Arabidopsis thaliana PYL1, Abscisic acid receptor PYL1

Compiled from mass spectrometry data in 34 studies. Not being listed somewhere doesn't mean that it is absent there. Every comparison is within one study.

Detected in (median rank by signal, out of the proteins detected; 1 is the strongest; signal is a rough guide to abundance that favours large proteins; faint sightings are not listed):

  shoot: no. 960 of 5200 (4 studies, 590 to 3200)
  seedling: no. 1200 of 4800 (12 studies, middle half 1000 to 1500)
  root: no. 1500 of 5700 (6 studies, 490 to 1900)
  leaf epidermis: no. 1300 of 3700 (1 study)
  leaf epidermis (Arabidopsis thaliana with Fusarium graminearum): no. 1400 of 3600 (1 study)
  whole plant: no. 1700 of 4600 (4 studies, 1500 to 1800)
  rosette: no. 1600 of 3800 (3 studies, 1500 to 1700)
  leaf: no. 1600 of 3100 (6 studies, 950 to 2300)

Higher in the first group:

  whole seedlings of Arabidopsis thaliana Col-0 grown 3 days in the dark | 24 h white light vs 0 h (etiolated) | 1.6× (n=3)
  whole seedlings of Arabidopsis thaliana Col-0 grown 3 days in the dark | 72 h white light vs 0 h (etiolated) | 1.7× (n=3)
  whole seedlings of Arabidopsis thaliana Col-0 grown 3 days in the dark | 96 h white light vs 0 h (etiolated) | 1.8× (n=3)
  6-day-old Arabidopsis thaliana Col-0 seedlings | lincomycin vs untreated, in Col-0 | 1.6× (n=3)
  Arabidopsis thaliana Col-0 plants | nitrogen starvation vs control with nitrogen | 1.6× (n=4)
  Arabidopsis thaliana plants | nitrogen starvation vs control with nitrogen, in atg5 knockout | 1.7× (n=4)
  Arabidopsis thaliana plants | nitrogen starvation vs control with nitrogen, in atg7 knockout | 1.8× (n=4)
  Arabidopsis thaliana plants | carbon starvation vs control with carbon, in atg8 nine-gene mutant | 1.5× (n=4)
  Arabidopsis thaliana plants | nitrogen starvation vs control with nitrogen, in atg8 nine-gene mutant | 2.1× (n=4)

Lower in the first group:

  leaves of hydroponically grown Arabidopsis thaliana plants carrying dexamethasone-inducible HvCKX2 (DEX:CKX) | cold (5 °C, 7 days) at low light vs 20 °C at standard light, both with dexamethasone | 2.8×
  leaves of hydroponically grown Arabidopsis thaliana plants carrying dexamethasone-inducible HvCKX2 (DEX:CKX) | cold (5 °C, 7 days) in the dark vs 20 °C at standard light, both with dexamethasone | 3.8×